== Cavia porcellus ITGA6 – Integrin_alpha2 domain-containing protein ==

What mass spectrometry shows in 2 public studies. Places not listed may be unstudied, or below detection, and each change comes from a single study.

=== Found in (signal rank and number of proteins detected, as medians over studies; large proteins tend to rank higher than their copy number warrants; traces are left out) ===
sclera [rank 1100 of 6100 (1 study)]
cochlea [rank 780 of 1300 (1 study)]
retina [rank 4600 of 6600 (1 study)]